# Caspase-3-GFP versus GFP-only anti-GFP pull-downs from human WM793 melanoma cells

WM793 human melanoma cells stably expressing either caspase-3 fused to GFP or GFP alone were lysed in a mild detergent buffer. The lysates were captured on anti-GFP nanobody beads, and the co-purified proteins were identified by label-free mass spectrometry. Caspase-3 is best known as the executioner protease of apoptosis, but melanoma cells express it at high levels, and this study proposes a non-apoptotic role for it in cell motility through contacts with cytoskeletal proteins such as coronin 1B. Comparing the fusion pull-down with the GFP-only pull-down separates proteins that bind caspase-3 from those that stick to GFP or the beads.

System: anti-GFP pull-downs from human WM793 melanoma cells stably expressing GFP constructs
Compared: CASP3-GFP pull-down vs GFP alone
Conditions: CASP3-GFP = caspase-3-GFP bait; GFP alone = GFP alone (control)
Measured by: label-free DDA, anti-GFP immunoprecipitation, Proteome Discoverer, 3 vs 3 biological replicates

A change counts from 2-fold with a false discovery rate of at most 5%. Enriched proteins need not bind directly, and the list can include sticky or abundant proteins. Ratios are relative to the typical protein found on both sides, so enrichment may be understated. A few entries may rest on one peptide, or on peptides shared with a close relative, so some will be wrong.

Of 1612 proteins compared, 1 was enriched.

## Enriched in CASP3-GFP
Caspase-3 (CASP3) [P42574]: 460x, 3/3 agree.

Caspase-3 itself, the bait, is strongly enriched (about 460-fold), which confirms that the fusion protein was captured efficiently. Partners that co-purify less strongly may fall below the strict threshold in this comparison, so weaker or transient interactors may need other approaches, such as proximity labelling, to be detected.